**2-Oxoglutaramic acid**

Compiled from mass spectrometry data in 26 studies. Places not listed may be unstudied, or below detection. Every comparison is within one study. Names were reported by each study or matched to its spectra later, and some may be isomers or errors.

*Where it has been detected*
  blood plasma (Homo sapiens)	6 studies
  liver (Mus musculus)	3 studies
  lung (Mus musculus)	2 studies
  kidney (Mus musculus)	2 studies
  blood plasma (Mus musculus)	2 studies
  feces (Mus musculus)	2 studies
  spleen (Mus musculus)	2 studies
  blood serum (Mus musculus)	2 studies
  red blood cells (Homo sapiens)	1 study
  CAR T cells (Homo sapiens)	1 study
  induced neurons (Homo sapiens)	1 study
  cerebrospinal fluid (Homo sapiens)	1 study
  blood serum (Homo sapiens)	1 study
  bone marrow (Mus musculus)	1 study
  red blood cells (Mus musculus)	1 study
  heart (Mus musculus)	1 study
  duodenum (Mus musculus)	1 study
  colon (Mus musculus)	1 study
  skeletal muscle (tibialis anterior) (Mus musculus)	1 study
  skeletal muscle (upper arm) (Mus musculus)	1 study
  hippocampus (Mus musculus)	1 study
  bone marrow-derived macrophages (Mus musculus)	1 study
  bone marrow-derived macrophages (Mus musculus with Escherichia coli)	1 study
  urine (Rattus norvegicus)	1 study
  cultured cells (Trypanosoma brucei brucei)	1 study
  feces (microbial community with Mus musculus)	1 study

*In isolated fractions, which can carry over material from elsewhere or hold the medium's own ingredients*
  culture medium (Homo sapiens)	1 study

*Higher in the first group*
  stool of mice; 11 Gy irradiation vs not irradiated, both after saline infusion: 2.6× (n=4)
  liver of adult mice; 11 Gy irradiation vs no irradiation, both after saline infusion: 1.7× (n=4)

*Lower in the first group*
  feces of female C57BL/6J mice bearing subcutaneous tumors; high-cellulose purified diet with 8% inulin vs low-fiber purified diet, both with anti-PD-1: 2.1× (n=6)
  liver of aged mice vs liver of aged C57BL/6 mice; Berkeley sickle cell model vs wild type: 1.8× (n=8)